3-hydroxy-3-methylglutarate-CoA lyase (GALE), Oryctolagus cuniculus

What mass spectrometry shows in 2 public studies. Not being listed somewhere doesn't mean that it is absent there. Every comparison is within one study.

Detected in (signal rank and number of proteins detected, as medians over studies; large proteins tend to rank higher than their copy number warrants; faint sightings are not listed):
heart left ventricle [rank 920 of 4300 (1 study)]
liver (Oryctolagus cuniculus with Rabbit haemorrhagic disease virus) [rank 700 of 1200 (1 study)]
liver [rank 750 of 1100 (1 study)]